Proteins of the brain membrane fraction from young male mice carrying human APOE3 [1-226 of 3177]

Male mice carrying human APOE3, the reference isoform for Alzheimer's disease risk, in place of mouse Apoe were studied at 3 months of age. After saline perfusion, one brain hemisphere was homogenized and the pelleted membrane fraction was separated from the soluble cytosol by centrifugation. The mice had received heavy water for turnover measurements, and abundance was taken from the earliest labelling time points.

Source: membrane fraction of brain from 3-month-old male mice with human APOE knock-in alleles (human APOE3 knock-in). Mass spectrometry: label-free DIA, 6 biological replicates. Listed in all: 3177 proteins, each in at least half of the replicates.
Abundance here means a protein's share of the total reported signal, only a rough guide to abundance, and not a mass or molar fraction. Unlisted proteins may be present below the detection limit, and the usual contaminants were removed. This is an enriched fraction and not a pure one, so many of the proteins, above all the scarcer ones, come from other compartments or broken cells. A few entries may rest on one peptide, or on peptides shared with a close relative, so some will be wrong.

gene name	protein	abundance (%)	found in	known location
H4c1	Histone H4	2.4	6/6	nucleus and chromosome
Mbp	Myelin basic protein	2.4	6/6	myelin membrane and cytoplasm
H2ac20	Histone H2A type 2-C	2.2	6/6	nucleus and chromosome
Plp1	Myelin proteolipid protein	2.2	6/6	cell membrane and myelin membrane
Atp1a3	Sodium/potassium-transporting ATPase subunit alpha-3	2.2	6/6	cell membrane
H2bc7	Histone H2B type 1-F/J/L	2.1	6/6	nucleus and chromosome
Tuba3a	Tubulin alpha-3 chain	1.7	6/6	cytoplasm and cytoskeleton
Tubb3	Tubulin beta-3 chain	1.6	6/6	cytoplasm and cytoskeleton
Tubb4a	Tubulin beta-4A chain	1.4	6/6	cytoplasm and cytoskeleton
Atp5f1b	ATP synthase F(1) complex catalytic subunit beta, mitochondrial	1	6/6	mitochondrion
Atp1b1	Sodium/potassium-transporting ATPase subunit beta-1	1	6/6	cell membrane and apical cell membrane
Atp5f1a	ATP synthase F(1) complex subunit alpha, mitochondrial	1	6/6	mitochondrion and cell membrane
Camk2a	Calcium/calmodulin-dependent protein kinase type II subunit alpha	0.82	6/6	cytoplasm and synapse
Atp1a2	Sodium/potassium-transporting ATPase subunit alpha-2	0.8	6/6	membrane and cell membrane
Slc25a3	Solute carrier family 25 member 3	0.73	6/6	mitochondrion
Actb	Actin, cytoplasmic 1	0.71	3/6	cytoplasm and cytoskeleton
Actg1	Actin, cytoplasmic 2	0.7	3/6	cytoplasm and cytoskeleton
Tuba1c	Tubulin alpha-1C chain	0.7	6/6	cytoplasm and cytoskeleton
Gnao1	Guanine nucleotide-binding protein G(o) subunit alpha	0.69	6/6	cell membrane and membrane
Cnp	2',3'-cyclic-nucleotide 3'-phosphodiesterase	0.62	6/6	membrane and melanosome
Mtco2	Cytochrome c oxidase subunit 2	0.61	6/6	mitochondrion
Gapdh	Glyceraldehyde-3-phosphate dehydrogenase	0.59	6/6	cytoplasm and cytosol
Tuba4a	Tubulin alpha-4A chain	0.58	6/6	cytoplasm and cytoskeleton
Slc25a4	ADP/ATP translocase 1	0.58	6/6	mitochondrion and membrane
Slc1a2	Excitatory amino acid transporter 2	0.55	6/6	cell membrane
Slc25a5	ADP/ATP translocase 2	0.54	6/6	mitochondrion and membrane
Tubb5	Tubulin beta-5 chain	0.52	6/6	cytoplasm and cytoskeleton
Atp1a1	Sodium/potassium-transporting ATPase subunit alpha-1	0.5	6/6	cell membrane and basolateral cell membrane
Mdh2	Malate dehydrogenase, mitochondrial	0.49	6/6	mitochondrion
Rab3a	Ras-related protein Rab-3A	0.48	6/6	cytoplasm and cytosol
H1-4	Histone H1.4	0.46	6/6	nucleus and chromosome
Stxbp1	Syntaxin-binding protein 1	0.43	6/6	cytoplasm and cytosol
Hspa8	Heat shock cognate 71 kDa protein	0.42	6/6	cytoplasm and melanosome
Tubb2a	Tubulin beta-2A chain	0.41	6/6	cytoplasm and cytoskeleton
Thy1	Thy-1 membrane glycoprotein	0.39	6/6	cell membrane
Nefl	Neurofilament light polypeptide	0.39	6/6	cell projection and axon
Calm1	Calmodulin-1	0.39	6/6	cytoplasm and cytoskeleton
H1-3	Histone H1.3	0.37	6/6	nucleus and chromosome
Vdac1	Non-selective voltage-gated ion channel VDAC1	0.37	6/6	mitochondrion and cell membrane
Mog	Myelin-oligodendrocyte glycoprotein	0.35	6/6	membrane
Actbl2	Beta-actin-like protein 2	0.32	6/6	cytoplasm and cytoskeleton
Atp5po	ATP synthase peripheral stalk subunit OSCP, mitochondrial	0.31	6/6	mitochondrion
Dnm1	Dynamin-1	0.31	6/6	cell membrane and membrane
Ina	Alpha-internexin	0.3	6/6	
Syn1	Synapsin-1	0.3	6/6	synapse and Golgi
Vdac3	Non-selective voltage-gated ion channel VDAC3	0.29	6/6	mitochondrion and membrane
Nefm	Neurofilament medium polypeptide	0.29	6/6	cytoplasm and cytoskeleton
Ckb	Creatine kinase B-type	0.28	6/6	cytoplasm and cytosol
Atp5pb	ATP synthase peripheral stalk subunit b, mitochondrial	0.28	6/6	mitochondrion
Syp	Synaptophysin	0.27	6/6	cytoplasmic vesicle and secretory vesicle
Cox5a	Cytochrome c oxidase subunit 5A, mitochondrial	0.27	6/6	mitochondrion
Syt1	Synaptotagmin-1	0.27	6/6	cytoplasmic vesicle and secretory vesicle membrane
Cs	Citrate synthase, mitochondrial	0.27	6/6	mitochondrion
Atp5mg	ATP synthase F(0) complex subunit g, mitochondrial	0.27	6/6	mitochondrion
Ndufa4	Cytochrome c oxidase subunit NDUFA4	0.26	6/6	mitochondrion
Immt	MICOS complex subunit Mic60	0.26	6/6	mitochondrion
Cox4i1	Cytochrome c oxidase subunit 4 isoform 1, mitochondrial	0.25	6/6	mitochondrion
Atp5mf	ATP synthase F(0) complex subunit f, mitochondrial	0.25	6/6	mitochondrion
Stx1b	Syntaxin-1B	0.25	6/6	membrane
Hnrnpa2b1	Heterogeneous nuclear ribonucleoproteins A2/B1	0.24	6/6	nucleus and nucleoplasm
Vsnl1	Visinin-like protein 1	0.24	6/6	
Vdac2	Non-selective voltage-gated ion channel VDAC2	0.23	6/6	mitochondrion and membrane
Dpysl2	Dihydropyrimidinase-related protein 2	0.23	6/6	cytoplasm and cytosol
H3-5	Histone H3.3C	0.23	6/6	nucleus and chromosome
Hk1	Hexokinase-1	0.23	6/6	mitochondrion and cytoplasm
Slc1a3	Excitatory amino acid transporter 1	0.23	6/6	cell membrane
Syngr1	Synaptogyrin-1	0.22	6/6	cytoplasmic vesicle and secretory vesicle
Uqcrc2	Cytochrome b-c1 complex subunit 2, mitochondrial	0.22	6/6	mitochondrion
Aco2	Aconitate hydratase, mitochondrial	0.22	6/6	mitochondrion
Cntn1	Contactin-1	0.21	6/6	cell membrane
Uqcrc1	Cytochrome b-c1 complex subunit 1, mitochondrial	0.2	6/6	mitochondrion
Nsf	Vesicle-fusing ATPase	0.2	6/6	cytoplasm
Gpm6a	Neuronal membrane glycoprotein M6-a	0.2	6/6	cell membrane and cell projection
Hspa1l	Heat shock 70 kDa protein 1-like	0.2	6/6	
Got2	Aspartate aminotransferase, mitochondrial	0.2	6/6	mitochondrion and cell membrane
Atp6v1b2	V-type proton ATPase subunit B, brain isoform	0.2	6/6	apical cell membrane and melanosome
Basp1	Brain acid soluble protein 1	0.2	6/6	cell membrane and cell projection
Ppia	Peptidyl-prolyl cis-trans isomerase A	0.2	6/6	cytoplasm and secreted
Syngr3	Synaptogyrin-3	0.2	6/6	cytoplasmic vesicle and secretory vesicle
Sptan1	Spectrin alpha chain, non-erythrocytic 1	0.19	6/6	cytoplasm and cytoskeleton
Hpca	Neuron-specific calcium-binding protein hippocalcin	0.19	6/6	cytoplasm and cytosol
Cltc	Clathrin heavy chain 1	0.19	6/6	cytoplasmic vesicle membrane and membrane
Cyc1	Cytochrome c1, heme protein, mitochondrial	0.19	6/6	mitochondrion
Ywhae	14-3-3 protein epsilon	0.19	6/6	nucleus and cytoplasm
Snap25	Synaptosomal-associated protein 25	0.19	6/6	cytoplasm and perinuclear region
Ywhaz	14-3-3 protein zeta/delta	0.18	6/6	cytoplasm and melanosome
Atp6v1a	V-type proton ATPase catalytic subunit A	0.18	6/6	cytoplasm and cytosol
Eef1a1	Elongation factor 1-alpha 1	0.18	6/6	cytoplasm and nucleus
Mag	Myelin-associated glycoprotein	0.18	6/6	cell membrane and membrane raft
Septin7	Septin-7	0.18	6/6	cytoplasm and chromosome
Rac1	Ras-related C3 botulinum toxin substrate 1	0.18	6/6	cell membrane and melanosome
Sirt2	NAD-dependent protein deacetylase sirtuin-2	0.18	6/6	nucleus and cytoplasm
Atp5pd	ATP synthase peripheral stalk subunit d, mitochondrial	0.18	6/6	mitochondrion
Slc25a12	Electrogenic aspartate/glutamate antiporter SLC25A12, mitochondrial	0.17	6/6	mitochondrion
Mdh1	Malate dehydrogenase, cytoplasmic	0.17	6/6	cytoplasm and cytosol
Cox5b	Cytochrome c oxidase subunit 5B, mitochondrial	0.17	6/6	mitochondrion
Ndufs1	NADH-ubiquinone oxidoreductase 75 kDa subunit, mitochondrial	0.17	6/6	mitochondrion
Atp5f1c	ATP synthase F(1) complex subunit gamma, mitochondrial	0.17	6/6	mitochondrion
Rtn3	Reticulon-3	0.17	6/6	endoplasmic reticulum and Golgi
Ckmt1	Creatine kinase U-type, mitochondrial	0.17	6/6	mitochondrion
Aldoa	Fructose-bisphosphate aldolase A	0.17	6/6	cytoplasm and myofibril
Pdha1	Pyruvate dehydrogenase E1 component subunit alpha, somatic form, mitochondrial	0.17	6/6	mitochondrion
Anxa11	Annexin A11	0.17	6/6	cytoplasm and melanosome
Gpm6b	Neuronal membrane glycoprotein M6-b	0.16	6/6	membrane and cell membrane
Gnai1	Guanine nucleotide-binding protein G(i) subunit alpha-1	0.16	6/6	nucleus and cytoplasm
H1-5	Histone H1.5	0.16	6/6	nucleus and chromosome
Sptbn1	Spectrin beta chain, non-erythrocytic 1	0.16	6/6	cytoplasm and cytoskeleton
Pdhb	Pyruvate dehydrogenase E1 component subunit beta, mitochondrial	0.16	6/6	mitochondrion
Hsp90aa1	Heat shock protein HSP 90-alpha	0.16	6/6	nucleus and cytoplasm
Hspe1	10 kDa heat shock protein, mitochondrial	0.16	6/6	mitochondrion
Dlst	Dihydrolipoyllysine-residue succinyltransferase component of 2-oxoglutarate dehydrogenase complex, mitochondrial	0.16	6/6	mitochondrion and nucleus
Atp6v1e1	V-type proton ATPase subunit E 1	0.16	6/6	apical cell membrane and cytoplasmic vesicle
Pkm	Pyruvate kinase PKM	0.15	6/6	cytoplasm and nucleus
Cox6b1	Cytochrome c oxidase subunit 6B1	0.15	6/6	mitochondrion
Rab1a	Ras-related protein Rab-1A	0.15	6/6	Golgi and endoplasmic reticulum
Ap2m1	AP-2 complex subunit mu	0.15	6/6	cell membrane and membrane
Atp1a4	Sodium/potassium-transporting ATPase subunit alpha-4	0.15	6/6	cell membrane
Syn2	Synapsin-2	0.15	6/6	synapse
Atp2b1	Plasma membrane calcium-transporting ATPase 1	0.14	6/6	cell membrane and basolateral cell membrane
Slc25a11	Mitochondrial 2-oxoglutarate/malate carrier protein	0.14	6/6	mitochondrion
Atp2b2	Plasma membrane calcium-transporting ATPase 2	0.14	6/6	cell membrane and apical cell membrane
Atp6v0d1	V-type proton ATPase subunit d 1	0.14	6/6	membrane and lysosome
Nptn	Neuroplastin	0.14	6/6	cell membrane and postsynaptic density
Vamp2	Vesicle-associated membrane protein 2	0.14	6/6	cytoplasmic vesicle and secretory vesicle
Idh3a	Isocitrate dehydrogenase [NAD] subunit alpha, mitochondrial	0.14	6/6	mitochondrion
Atp1b2	Sodium/potassium-transporting ATPase subunit beta-2	0.14	6/6	cell membrane
Atp6v0a1	V-type proton ATPase 116 kDa subunit a 1	0.13	6/6	cytoplasmic vesicle and clathrin-coated vesicle membrane
Sfxn3	Sideroflexin-3	0.13	6/6	mitochondrion
Uqcrb	Cytochrome b-c1 complex subunit 7	0.13	6/6	mitochondrion
Ywhah	14-3-3 protein eta	0.13	6/6	cytoplasm
Ncam1	Neural cell adhesion molecule 1	0.13	6/6	cell membrane
Ppp3ca	Protein phosphatase 3 catalytic subunit alpha	0.13	6/6	cytoplasm and cell membrane
Eef1a2	Elongation factor 1-alpha 2	0.13	6/6	endoplasmic reticulum
Hnrnpa3	Heterogeneous nuclear ribonucleoprotein A3	0.13	6/6	nucleus
Gnai2	Guanine nucleotide-binding protein G(i) subunit alpha-2	0.13	6/6	cytoplasm and cytoskeleton
Sod2	Superoxide dismutase [Mn], mitochondrial	0.13	6/6	mitochondrion
Dpysl4	Dihydropyrimidinase-related protein 4	0.13	6/6	cytoplasm
Hba	Hemoglobin subunit alpha	0.13	6/6	
Slc6a11	Sodium- and chloride-dependent GABA transporter 3	0.13	6/6	cell membrane
Ndufa10	NADH dehydrogenase [ubiquinone] 1 alpha subcomplex subunit 10, mitochondrial	0.12	6/6	mitochondrion
Dld	Dihydrolipoyl dehydrogenase, mitochondrial	0.12	6/6	mitochondrion and nucleus
Ndufv2	NADH dehydrogenase [ubiquinone] flavoprotein 2, mitochondrial	0.12	6/6	mitochondrion
Tubb4b	Tubulin beta-4B chain	0.12	6/6	cytoplasm and cytoskeleton
Sdha	Succinate dehydrogenase [ubiquinone] flavoprotein subunit, mitochondrial	0.12	6/6	mitochondrion
Bdh1	D-beta-hydroxybutyrate dehydrogenase, mitochondrial	0.12	6/6	mitochondrion
Gfap	Glial fibrillary acidic protein	0.11	6/6	cytoplasm
Ndufb10	NADH dehydrogenase [ubiquinone] 1 beta subcomplex subunit 10	0.11	6/6	mitochondrion
H1-1	Histone H1.1	0.11	6/6	nucleus and chromosome
Pcbp1	Poly(rC)-binding protein 1	0.11	6/6	nucleus and cytoplasm
Pclo	Protein piccolo	0.11	6/6	presynaptic active zone
Ntm	Neurotrimin	0.11	6/6	cell membrane
Ndufs3	NADH dehydrogenase [ubiquinone] iron-sulfur protein 3, mitochondrial	0.11	6/6	mitochondrion
Omg	Oligodendrocyte-myelin glycoprotein	0.11	6/6	cell membrane
Phb2	Prohibitin-2	0.11	6/6	mitochondrion and cytoplasm
Camk2b	Calcium/calmodulin-dependent protein kinase type II subunit beta	0.11	6/6	cytoplasm and cytoskeleton
Sdhb	Succinate dehydrogenase [ubiquinone] iron-sulfur subunit, mitochondrial	0.11	6/6	mitochondrion
Mapt	Microtubule-associated protein tau	0.11	6/6	cytoplasm and cytosol
Glud1	Glutamate dehydrogenase 1, mitochondrial	0.11	6/6	mitochondrion and endoplasmic reticulum
Macroh2a1	Core histone macro-H2A.1	0.11	6/6	nucleus and chromosome
Hk2	Hexokinase-2	0.1	6/6	mitochondrion and cytoplasm
Tubb6	Tubulin beta-6 chain	0.1	6/6	cytoplasm and cytoskeleton
Cd47	Leukocyte surface antigen CD47	0.1	6/6	cell membrane
Eno1	Alpha-enolase	0.1	6/6	cytoplasm and cell membrane
Napb	Beta-soluble NSF attachment protein	0.1	6/6	membrane
Trio	Triple functional domain protein	0.1	6/6	cytoplasm and cell projection
Ndufa13	NADH dehydrogenase [ubiquinone] 1 alpha subcomplex subunit 13	0.1	6/6	mitochondrion and nucleus
Ndufa8	NADH dehydrogenase [ubiquinone] 1 alpha subcomplex subunit 8	0.1	6/6	mitochondrion
Dlat	Dihydrolipoyllysine-residue acetyltransferase component of pyruvate dehydrogenase complex, mitochondrial	0.1	6/6	mitochondrion
Cyb5b	Cytochrome b5 type B	0.1	6/6	mitochondrion
Nefh	Neurofilament heavy polypeptide	0.099	6/6	cytoplasm and cytoskeleton
Ndufa9	NADH dehydrogenase [ubiquinone] 1 alpha subcomplex subunit 9, mitochondrial	0.098	6/6	mitochondrion
Slc3a2	Amino acid transporter heavy chain SLC3A2	0.098	6/6	apical cell membrane and cell membrane
Vim	Vimentin	0.098	6/6	cytoplasm and cytoskeleton
Prdx5	Peroxiredoxin-5, mitochondrial	0.097	6/6	mitochondrion and cytoplasm
Gnb2	Guanine nucleotide-binding protein G(I)/G(S)/G(T) subunit beta-2	0.097	6/6	cytoplasm and perinuclear region
Map1a	Microtubule-associated protein 1A	0.097	6/6	cytoplasm and cytoskeleton
Ndufa12	NADH dehydrogenase [ubiquinone] 1 alpha subcomplex subunit 12	0.097	6/6	mitochondrion
Sv2a	Synaptic vesicle glycoprotein 2A	0.097	6/6	presynapse and cytoplasmic vesicle
Ap2a2	AP-2 complex subunit alpha-2	0.096	6/6	cell membrane and membrane
Rab10	Ras-related protein Rab-10	0.096	6/6	cytoplasmic vesicle membrane and Golgi
Hsp90ab1	Heat shock protein HSP 90-beta	0.096	6/6	cytoplasm and melanosome
Cisd1	CDGSH iron-sulfur domain-containing protein 1	0.094	6/6	mitochondrion
Hnrnpk	Heterogeneous nuclear ribonucleoprotein K	0.094	6/6	cytoplasm and nucleus
Ndufb8	NADH dehydrogenase [ubiquinone] 1 beta subcomplex subunit 8, mitochondrial	0.092	6/6	mitochondrion
Mal2	Protein MAL2	0.092	6/6	cell membrane and apical cell membrane
Cadm3	Cell adhesion molecule 3	0.092	6/6	cell membrane and cell junction
Lsamp	Limbic system-associated membrane protein	0.091	6/6	cell membrane
Ndufs7	NADH dehydrogenase [ubiquinone] iron-sulfur protein 7, mitochondrial	0.091	6/6	mitochondrion
Rtn1	Reticulon-1	0.091	6/6	endoplasmic reticulum and Golgi
Uqcrfs1	Cytochrome b-c1 complex subunit Rieske, mitochondrial	0.09	6/6	mitochondrion
H1-0	Histone H1.0	0.088	6/6	nucleus and chromosome
Glul	Glutamine synthetase	0.088	6/6	cytoplasm and cytosol
Actn1	Alpha-actinin-1	0.087	6/6	cytoplasm and cytoskeleton
Ywhag	14-3-3 protein gamma	0.087	6/6	cytoplasm and cytosol
Phb1	Prohibitin 1	0.085	6/6	mitochondrion and nucleus
Hspd1	60 kDa heat shock protein, mitochondrial	0.085	6/6	mitochondrion
Abat	4-aminobutyrate aminotransferase, mitochondrial	0.085	6/6	mitochondrion
Ndufb5	NADH dehydrogenase [ubiquinone] 1 beta subcomplex subunit 5, mitochondrial	0.085	6/6	mitochondrion
Map6	Microtubule-associated protein 6	0.085	6/6	cytoplasm and cytoskeleton
Slc6a1	Sodium- and chloride-dependent GABA transporter 1	0.083	6/6	cell membrane and presynapse
Atp5f1d	ATP synthase F(1) complex subunit delta, mitochondrial	0.083	6/6	mitochondrion
Ldhb	L-lactate dehydrogenase B chain	0.082	6/6	cytoplasm and mitochondrion
Slc17a7	Vesicular glutamate transporter 1	0.082	6/6	cytoplasmic vesicle and secretory vesicle
Napa	Alpha-soluble NSF attachment protein	0.081	6/6	cell membrane
Gja1	Gap junction alpha-1 protein	0.08	6/6	cell membrane and cell junction
Capza2	F-actin-capping protein subunit alpha-2	0.08	6/6	
Slc12a5	Solute carrier family 12 member 5	0.08	6/6	cell membrane and cell projection
Syngap1	Ras/Rap GTPase-activating protein SynGAP	0.08	6/6	membrane and synapse
Gnaq	Guanine nucleotide-binding protein G(q) subunit alpha	0.079	6/6	cell membrane and Golgi
Tpm3	Tropomyosin alpha-3 chain	0.079	6/6	cytoplasm and cytoskeleton
Atp12a	Potassium-transporting ATPase alpha chain 2	0.077	6/6	apical cell membrane
Tppp	Tubulin polymerization-promoting protein	0.077	6/6	Golgi and cytoplasm
Slc25a22	Mitochondrial glutamate carrier 1	0.076	6/6	mitochondrion
Hnrnpu	Heterogeneous nuclear ribonucleoprotein U	0.076	6/6	nucleus and chromosome
Gnb1	Guanine nucleotide-binding protein G(I)/G(S)/G(T) subunit beta-1	0.076	6/6	
Ap2b1	AP-2 complex subunit beta	0.076	6/6	cell membrane and membrane
Rap1b	Ras-related protein Rap-1b	0.076	6/6	cell membrane and cytoplasm
Acat1	Acetyl-CoA acetyltransferase, mitochondrial	0.076	6/6	mitochondrion
Ap2a1	AP-2 complex subunit alpha-1	0.076	6/6	cell membrane and membrane
Plpp3	Phospholipid phosphatase 3	0.075	6/6	cell membrane and basolateral cell membrane
Ank2	Ankyrin-2	0.075	6/6	cytoplasm and cytoskeleton
Ogdh	2-oxoglutarate dehydrogenase complex component E1	0.074	6/6	mitochondrion and nucleus
Rtn4	Reticulon-4	0.074	6/6	endoplasmic reticulum and cell membrane
Ndufb11	NADH dehydrogenase [ubiquinone] 1 beta subcomplex subunit 11, mitochondrial	0.074	6/6	mitochondrion
Stx1a	Syntaxin-1A	0.074	6/6	cytoplasmic vesicle and secretory vesicle
Pgam1	Phosphoglycerate mutase 1	0.073	6/6	

Histones, myelin proteins and sodium/potassium-ATPase subunits are the most abundant, followed by mitochondrial ATP synthase, the phosphate carrier and ADP/ATP translocases. Neuronal markers such as neurofilaments, alpha-internexin, synapsin-1 and Thy-1 are also prominent, and the histones point to a crude membrane pellet that includes nuclei.